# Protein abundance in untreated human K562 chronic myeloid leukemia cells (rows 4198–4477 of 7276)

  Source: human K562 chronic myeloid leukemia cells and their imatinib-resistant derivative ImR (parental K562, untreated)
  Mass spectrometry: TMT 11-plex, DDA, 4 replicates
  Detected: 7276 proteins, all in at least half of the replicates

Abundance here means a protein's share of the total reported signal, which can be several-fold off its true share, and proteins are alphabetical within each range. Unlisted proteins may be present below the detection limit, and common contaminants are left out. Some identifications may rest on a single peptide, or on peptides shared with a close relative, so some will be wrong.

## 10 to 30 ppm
ABHD12 (Lysophosphatidylserine lipase ABHD12) [Q8N2K0]; ABHD5 (1-acylglycerol-3-phosphate O-acyltransferase ABHD5) [Q8WTS1]; ABRAXAS1 (BRCA1-A complex subunit Abraxas 1) [Q6UWZ7]; ACAD8 (Isobutyryl-CoA dehydrogenase, mitochondrial) [Q9UKU7]; ACBD5 (Acyl-CoA-binding domain-containing protein 5) [Q5T8D3]; ACOT8 (Acyl-coenzyme A thioesterase 8) [O14734]; ADAM17 (Disintegrin and metalloproteinase domain-containing protein 17) [P78536]; AGA (N(4)-(beta-N-acetylglucosaminyl)-L-asparaginase) [P20933]; AK3 (GTP:AMP phosphotransferase AK3, mitochondrial) [Q9UIJ7]; ALG8 (Dolichyl pyrophosphate Glc1Man9GlcNAc2 alpha-1,3-glucosyltransferase) [Q9BVK2]; ALKBH1 (Nucleic acid dioxygenase ALKBH1) [Q13686]; AMFR (E3 ubiquitin-protein ligase AMFR) [Q9UKV5]; AMOTL1 (Angiomotin-like protein 1) [Q8IY63]; ANKRD13A (Ankyrin repeat domain-containing protein 13A) [Q8IZ07]; ANKZF1 (tRNA endonuclease ANKZF1) [Q9H8Y5]; ANTXR2 (Anthrax toxin receptor 2) [P58335]; AP4M1 (AP-4 complex subunit mu-1) [O00189]; ARHGAP35 (Rho GTPase-activating protein 35) [Q9NRY4]; ARID1B (AT-rich interactive domain-containing protein 1B) [Q8NFD5]; ARR3 (Arrestin-C) [P36575]; ASXL1 (Polycomb group protein ASXL1) [Q8IXJ9]; ATP11B (Phospholipid-transporting ATPase IF) [Q9Y2G3]; ATRAID (All-trans retinoic acid-induced differentiation factor) [Q6UW56]; ATXN1L (Ataxin-1-like) [P0C7T5]; ATXN7L3B (Ataxin-7-like protein 3B) [Q96GX2]; BCAT2 (Branched-chain-amino-acid aminotransferase, mitochondrial) [O15382]; BCL10 (B-cell lymphoma/leukemia 10) [O95999]; BCL7A (B-cell CLL/lymphoma 7 protein family member A) [Q4VC05].
BICD2 (Protein bicaudal D homolog 2) [Q8TD16]; BORCS6 (BLOC-1-related complex subunit 6) [Q96GS4]; BPHL (Serine hydrolase BPHL) [Q86WA6]; BRD3 (Bromodomain-containing protein 3) [Q15059]; BTBD1 (BTB/POZ domain-containing protein 1) [Q9H0C5]; CASP4 (Caspase-4) [P49662]; CASP8 (Caspase-8) [Q14790]; CCDC137 (Coiled-coil domain-containing protein 137) [Q6PK04]; CCDC61 (Centrosomal protein CCDC61) [Q9Y6R9]; CCP110 (Centriolar coiled-coil protein of 110 kDa) [O43303]; CDK13 (Cyclin-dependent kinase 13) [Q14004]; CDK5RAP1 (Mitochondrial tRNA methylthiotransferase CDK5RAP1) [Q96SZ6]; CEP85 (Centrosomal protein of 85 kDa) [Q6P2H3]; CEP97 (Centrosomal protein of 97 kDa) [Q8IW35]; CFI (Complement factor I) [P05156]; CHMP4B (Charged multivesicular body protein 4b) [Q9H444]; CHMP7 (Charged multivesicular body protein 7) [Q8WUX9]; CHPT1 (Cholinephosphotransferase 1) [Q8WUD6]; CHST2 (Carbohydrate sulfotransferase 2) [Q9Y4C5]; CIAO2A (Cytosolic iron-sulfur assembly component 2A) [Q9H5X1]; CIAO3 (Cytosolic iron-sulfur assembly component 3) [Q9H6Q4]; CLPP (ATP-dependent Clp protease proteolytic subunit, mitochondrial) [Q16740]; CNOT11 (CCR4-NOT transcription complex subunit 11) [Q9UKZ1]; CNOT7 (CCR4-NOT transcription complex subunit 7) [Q9UIV1]; COPS8 (COP9 signalosome complex subunit 8) [Q99627]; CPT1A (Carnitine O-palmitoyltransferase 1, liver isoform) [P50416]; CT55 (Cancer/testis antigen 55) [Q8WUE5]; CUL7 (Cullin-7) [Q14999].
CUTA (Protein CutA) [O60888]; CXXC1 (CXXC-type zinc finger protein 1) [Q9P0U4]; D2HGDH (D-2-hydroxyglutarate dehydrogenase, mitochondrial) [Q8N465]; DAPK1 (Death-associated protein kinase 1) [P53355]; DCTD (Deoxycytidylate deaminase) [P32321]; DCTPP1 (dCTP pyrophosphatase 1) [Q9H773]; DDHD2 (Triacylglycerol hydrolase DDHD2) [O94830]; DDX31 (ATP-dependent DNA helicase DDX31) [Q9H8H2]; DECR2 (Peroxisomal 2,4-dienoyl-CoA reductase [(3E)-enoyl-CoA-producing]) [Q9NUI1]; DNMT3B (DNA (cytosine-5)-methyltransferase 3B) [Q9UBC3]; DPH1 (2-(3-amino-3-carboxypropyl)histidine synthase subunit 1) [Q9BZG8]; DTL (Denticleless protein homolog) [Q9NZJ0]; EAPP (E2F-associated phosphoprotein) [Q56P03]; ECT2 (Protein ECT2) [Q9H8V3]; EDEM3 (ER degradation-enhancing alpha-mannosidase-like protein 3) [Q9BZQ6]; EIF2B2 (Translation initiation factor eIF2B subunit beta) [P49770]; EIF4EBP1 (Eukaryotic translation initiation factor 4E-binding protein 1) [Q13541]; ELMOD2 (ELMO domain-containing protein 2) [Q8IZ81]; ELOVL1 (Very long chain fatty acid elongase 1) [Q9BW60]; ERCC5 (DNA excision repair protein ERCC-5) [P28715]; ERCC6 (DNA excision repair protein ERCC-6) [Q03468]; EXOC7 (Exocyst complex component 7) [Q9UPT5]; FBXO22 (F-box only protein 22) [Q8NEZ5]; FIG4 (Polyphosphoinositide phosphatase) [Q92562]; FKBP9 (Peptidyl-prolyl cis-trans isomerase FKBP9) [O95302]; FPGS (Folylpolyglutamate synthase, mitochondrial) [Q05932]; FTSJ1 (tRNA (cytidine(32)/guanosine(34)-2'-O)-methyltransferase) [Q9UET6]; GABPB1 (GA-binding protein subunit beta-1) [Q06547].
GBP2 (Guanylate-binding protein 2) [P32456]; GBP4 (Guanylate-binding protein 4) [Q96PP9]; GBX2 (Homeobox protein GBX-2) [P52951]; GGA3 (ADP-ribosylation factor-binding protein GGA3) [Q9NZ52]; GGT7 (Glutathione hydrolase 7) [Q9UJ14]; GINS3 (DNA replication complex GINS protein PSF3) [Q9BRX5]; GLA (Alpha-galactosidase A) [P06280]; GMEB2 (Glucocorticoid modulatory element-binding protein 2) [Q9UKD1]; GNA13 (Guanine nucleotide-binding protein subunit alpha-13) [Q14344]; GNB4 (Guanine nucleotide-binding protein subunit beta-4) [Q9HAV0]; GP1BB (Platelet glycoprotein Ib beta chain) [P13224]; GPATCH8 (G patch domain-containing protein 8) [Q9UKJ3]; GSPT2 (Eukaryotic peptide chain release factor GTP-binding subunit ERF3B) [Q8IYD1]; GUF1 (Translation factor GUF1, mitochondrial) [Q8N442]; HDHD5 (Haloacid dehalogenase-like hydrolase domain-containing 5) [Q9BXW7]; HEATR6 (HEAT repeat-containing protein 6) [Q6AI08]; HINT3 (Adenosine 5'-monophosphoramidase HINT3) [Q9NQE9]; ICMT (Protein-S-isoprenylcysteine O-methyltransferase) [O60725]; INF2 (Inverted formin-2) [Q27J81]; INTS6 (Integrator complex subunit 6) [Q9UL03]; IQGAP3 (Ras GTPase-activating-like protein IQGAP3) [Q86VI3]; IRF2 (Interferon regulatory factor 2) [P14316]; ISCA2 (Iron-sulfur cluster assembly 2 homolog, mitochondrial) [Q86U28]; ISY1 (Pre-mRNA-splicing factor ISY1 homolog) [Q9ULR0]; ITSN2 (Intersectin-2) [Q9NZM3]; JPH1 (Junctophilin-1) [Q9HDC5]; KAT8 (Histone acetyltransferase KAT8) [Q9H7Z6]; KDM2B (Lysine-specific demethylase 2B) [Q8NHM5].
KLC2 (Kinesin light chain 2) [Q9H0B6]; KLF16 (Krueppel-like factor 16) [Q9BXK1]; KPNA7 (Importin subunit alpha-8) [A9QM74]; KRAS (GTPase KRas) [P01116]; LANCL2 (LanC-like protein 2) [Q9NS86]; LRRFIP2 (Leucine-rich repeat flightless-interacting protein 2) [Q9Y608]; LZTR1 (Leucine-zipper-like transcriptional regulator 1) [Q8N653]; MANF (Mesencephalic astrocyte-derived neurotrophic factor) [P55145]; MAPK8 (Mitogen-activated protein kinase 8) [P45983]; MAPK9 (Mitogen-activated protein kinase 9) [P45984]; MECR (Enoyl-[acyl-carrier-protein] reductase, mitochondrial) [Q9BV79]; MED4 (Mediator of RNA polymerase II transcription subunit 4) [Q9NPJ6]; METTL5 (rRNA N(6)-adenosine-methyltransferase METTL5) [Q9NRN9]; MGME1 (Mitochondrial genome maintenance exonuclease 1) [Q9BQP7]; MIGA2 (Mitoguardin 2) [Q7L4E1]; MLST8 (Target of rapamycin complex subunit LST8) [Q9BVC4]; MOB2 (MOB kinase activator 2) [Q70IA6]; MRPL15 (Large ribosomal subunit protein uL15m) [Q9P015]; MRPL32 (Large ribosomal subunit protein bL32m) [Q9BYC8]; MRPL40 (Large ribosomal subunit protein mL40) [Q9NQ50]; MRPL55 (Large ribosomal subunit protein mL55) [Q7Z7F7]; MTERF4 (Transcription termination factor 4, mitochondrial) [Q7Z6M4]; MTFR1L (Mitochondrial fission regulator 1-like) [Q9H019]; MTMR1 (Phosphatidylinositol-3-phosphate phosphatase MTMR1) [Q13613]; MTMR2 (Phosphatidylinositol-3,5-bisphosphate 3-phosphatase MTMR2) [Q13614]; NAA40 (N-alpha-acetyltransferase 40) [Q86UY6]; NADSYN1 (Glutamine-dependent NAD(+) synthetase) [Q6IA69]; NAF1 (H/ACA ribonucleoprotein complex non-core subunit NAF1) [Q96HR8].
NAT1 (Arylamine N-acetyltransferase 1) [P18440]; NAXE (NAD(P)H-hydrate epimerase) [Q8NCW5]; NCAPH2 (Condensin-2 complex subunit H2) [Q6IBW4]; NCKIPSD (NCK-interacting protein with SH3 domain) [Q9NZQ3]; NDUFA4 (Cytochrome c oxidase subunit NDUFA4) [O00483]; NDUFB6 (NADH dehydrogenase [ubiquinone] 1 beta subcomplex subunit 6) [O95139]; NEU1 (Sialidase-1) [Q99519]; NFRKB (Nuclear factor related to kappa-B-binding protein) [Q6P4R8]; NHP2 (H/ACA ribonucleoprotein complex subunit 2) [Q9NX24]; NIPSNAP2 (Protein NipSnap homolog 2) [O75323]; NME2P1 (Putative nucleoside diphosphate kinase) [O60361]; NOL12 (Nucleolar protein 12) [Q9UGY1]; NOP10 (H/ACA ribonucleoprotein complex subunit 3) [Q9NPE3]; NR2C2AP (Nuclear receptor 2C2-associated protein) [Q86WQ0]; NR2F2 (COUP transcription factor 2) [P24468]; NR2F6 (Nuclear receptor subfamily 2 group F member 6) [P10588]; NR3C1 (Glucocorticoid receptor) [P04150]; NSD2 (Histone-lysine N-methyltransferase NSD2) [O96028]; NSD3 (Histone-lysine N-methyltransferase NSD3) [Q9BZ95]; NT5DC2 (5'-nucleotidase domain-containing protein 2) [Q9H857]; NUF2 (Kinetochore protein Nuf2) [Q9BZD4]; OGFOD3 (2-oxoglutarate and iron-dependent oxygenase domain-containing protein 3) [Q6PK18]; OTUD4 (OTU domain-containing protein 4) [Q01804]; OTUD5 (OTU domain-containing protein 5) [Q96G74]; OXNAD1 (Oxidoreductase NAD-binding domain-containing protein 1) [Q96HP4]; PARS2 (Probable proline--tRNA ligase, mitochondrial) [Q7L3T8]; PDLIM4 (PDZ and LIM domain protein 4) [P50479]; PEX3 (Peroxisomal biogenesis factor 3) [P56589].
PHF23 (PHD finger protein 23) [Q9BUL5]; PHLDB1 (Pleckstrin homology-like domain family B member 1) [Q86UU1]; PIEZO1 (Piezo-type mechanosensitive ion channel component 1) [Q92508]; PIGA (Phosphatidylinositol N-acetylglucosaminyltransferase subunit A) [P37287]; PKN2 (Serine/threonine-protein kinase N2) [Q16513]; PKP4 (Plakophilin-4) [Q99569]; POP4 (Ribonuclease P protein subunit p29) [O95707]; POSTN (Periostin) [Q15063]; PPP1R11 (E3 ubiquitin-protein ligase PPP1R11) [O60927]; PPP6R2 (Serine/threonine-protein phosphatase 6 regulatory subunit 2) [O75170]; PRKG1 (cGMP-dependent protein kinase 1) [Q13976]; PROS1 (Vitamin K-dependent protein S) [P07225]; PRPSAP1 (Phosphoribosyl pyrophosphate synthase-associated protein 1) [Q14558]; PSMG3 (Proteasome assembly chaperone 3) [Q9BT73]; PSTPIP2 (Proline-serine-threonine phosphatase-interacting protein 2) [Q9H939]; PTGR3 (Prostaglandin reductase 3) [Q8N4Q0]; PTPRA (Receptor-type tyrosine-protein phosphatase alpha) [P18433]; PUM2 (Pumilio homolog 2) [Q8TB72]; PUS3 (tRNA pseudouridine(38/39) synthase) [Q9BZE2]; QKI (KH domain-containing RNA-binding protein QKI) [Q96PU8]; R3HCC1 (R3H and coiled-coil domain-containing protein 1) [Q9Y3T6]; RAB23 (Ras-related protein Rab-23) [Q9ULC3]; RAB5B (Ras-related protein Rab-5B) [P61020]; RABEPK (Rab9 effector protein with kelch motifs) [Q7Z6M1]; RAI1 (Retinoic acid-induced protein 1) [Q7Z5J4]; RAP1GAP (Rap1 GTPase-activating protein 1) [P47736]; RAP1GDS1 (Rap1 GTPase-GDP dissociation stimulator 1) [P52306]; RARS2 (Probable arginine--tRNA ligase, mitochondrial) [Q5T160].
RASA2 (Ras GTPase-activating protein 2) [Q15283]; RASA3 (Ras GTPase-activating protein 3) [Q14644]; RASA4 (Ras GTPase-activating protein 4) [O43374]; RBFOX2 (RNA binding protein fox-1 homolog 2) [O43251]; RBM4B (RNA-binding protein 4B) [Q9BQ04]; RFT1 (Man(5)GlcNAc(2)-PP-dolichol translocation protein RFT1) [Q96AA3]; RHOT1 (Mitochondrial Rho GTPase 1) [Q8IXI2]; RILP (Rab-interacting lysosomal protein) [Q96NA2]; RNF138 (E3 ubiquitin-protein ligase RNF138) [Q8WVD3]; RPA3 (Replication protein A 14 kDa subunit) [P35244]; RPS19BP1 (Active regulator of SIRT1) [Q86WX3]; RPS6KB1 (Ribosomal protein S6 kinase beta-1) [P23443]; RSRC1 (Serine/Arginine-related protein 53) [Q96IZ7]; RTRAF (RNA transcription, translation and transport factor protein) [Q9Y224]; SBF1 (Myotubularin-related protein 5) [O95248]; SCAMP1 (Secretory carrier-associated membrane protein 1) [O15126]; SCO1 (Protein SCO1 homolog, mitochondrial) [O75880]; SELENOI (Ethanolaminephosphotransferase 1) [Q9C0D9]; SEMA4C (Semaphorin-4C) [Q9C0C4]; SESN2 (Sestrin-2) [P58004]; SGF29 (SAGA-associated factor 29) [Q96ES7]; SIRT6 (NAD-dependent protein deacylase sirtuin-6) [Q8N6T7]; SLC25A40 (Mitochondrial glutathione transporter SLC25A40) [Q8TBP6]; SLC67A1 (Solute carrier family 67 member A1) [Q96BI1]; SMAD2 (Mothers against decapentaplegic homolog 2) [Q15796]; SMAD4 (Mothers against decapentaplegic homolog 4) [Q13485]; SMG6 (Telomerase-binding protein EST1A) [Q86US8]; SPG7 (Mitochondrial inner membrane m-AAA protease component paraplegin) [Q9UQ90].
SPTBN2 (Spectrin beta chain, non-erythrocytic 2) [O15020]; ST7 (Suppressor of tumorigenicity 7 protein) [Q9NRC1]; STRN3 (Striatin-3) [Q13033]; STX12 (Syntaxin-12) [Q86Y82]; SULT1E1 (Sulfotransferase 1E1) [P49888]; SWAP70 (Switch-associated protein 70) [Q9UH65]; SYTL4 (Synaptotagmin-like protein 4) [Q96C24]; TAF2 (Transcription initiation factor TFIID subunit 2) [Q6P1X5]; TAF9 (Transcription initiation factor TFIID subunit 9) [Q16594]; TGS1 (Trimethylguanosine synthase) [Q96RS0]; THEM4 (Acyl-coenzyme A thioesterase THEM4) [Q5T1C6]; THOC7 (THO complex subunit 7) [Q6I9Y2]; TM9SF1 (Transmembrane 9 superfamily member 1) [O15321]; TMEM167A (Protein kish-A) [Q8TBQ9]; TMEM230 (Transmembrane protein 230) [Q96A57]; TMEM87A (Transmembrane protein 87A) [Q8NBN3]; TMEM87B (Transmembrane protein 87B) [Q96K49]; TMPPE (Transmembrane protein with metallophosphoesterase domain) [Q6ZT21]; TOM1 (Target of Myb1 membrane trafficking protein) [O60784]; TP53BP2 (Apoptosis-stimulating of p53 protein 2) [Q13625]; TPCN1 (Two pore channel protein 1) [Q9ULQ1]; TRIM4 (E3 ubiquitin-protein ligase TRIM4) [Q9C037]; TSEN54 (tRNA-splicing endonuclease subunit Sen54) [Q7Z6J9]; TSG101 (Tumor susceptibility gene 101 protein) [Q99816]; TUSC3 (Dolichyl-diphosphooligosaccharide--protein glycosyltransferase subunit TUSC3) [Q13454]; TXNDC11 (Thioredoxin domain-containing protein 11) [Q6PKC3]; UBAP1 (Ubiquitin-associated protein 1) [Q9NZ09]; UBL7 (Ubiquitin-like protein 7) [Q96S82].
UBN1 (Ubinuclein-1) [Q9NPG3]; UFSP2 (Ufm1-specific protease 2) [Q9NUQ7]; UGGT2 (UDP-glucose:glycoprotein glucosyltransferase 2) [Q9NYU1]; UQCR10 (Cytochrome b-c1 complex subunit 9) [Q9UDW1]; UQCRQ (Cytochrome b-c1 complex subunit 8) [O14949]; USF2 (Upstream stimulatory factor 2) [Q15853]; USP20 (Ubiquitin carboxyl-terminal hydrolase 20) [Q9Y2K6]; VKORC1 (Vitamin K epoxide reductase complex subunit 1) [Q9BQB6]; VRK2 (Serine/threonine-protein kinase VRK2) [Q86Y07]; VSIR (V-type immunoglobulin domain-containing suppressor of T-cell activation) [Q9H7M9]; VWA8 (von Willebrand factor A domain-containing protein 8) [A3KMH1]; WARS2 (Tryptophan--tRNA ligase, mitochondrial) [Q9UGM6]; WDR76 (WD repeat-containing protein 76) [Q9H967]; WRAP53 (Telomerase Cajal body protein 1) [Q9BUR4]; YPEL5 (Protein yippee-like 5) [P62699]; YTHDF1 (YTH domain-containing family protein 1) [Q9BYJ9]; YY1AP1 (YY1-associated protein 1) [Q9H869]; ZBTB21 (Zinc finger and BTB domain-containing protein 21) [Q9ULJ3]; ZC3H8 (Zinc finger CCCH domain-containing protein 8) [Q8N5P1]; ZCCHC4 (rRNA N(6)-adenosine-methyltransferase ZCCHC4) [Q9H5U6]; ZFYVE16 (Zinc finger FYVE domain-containing protein 16) [Q7Z3T8]; ZFYVE19 (Abscission/NoCut checkpoint regulator) [Q96K21]; ZKSCAN8 (Zinc finger protein with KRAB and SCAN domains 8) [Q15776]; ZNF592 (Zinc finger protein 592) [Q92610]; ZNF609 (Zinc finger protein 609) [O15014]; ZNF644 (Zinc finger protein 644) [Q9H582]; ZNF93 (Zinc finger protein 93) [P35789]; ZNHIT6 (Box C/D snoRNA protein 1) [Q9NWK9].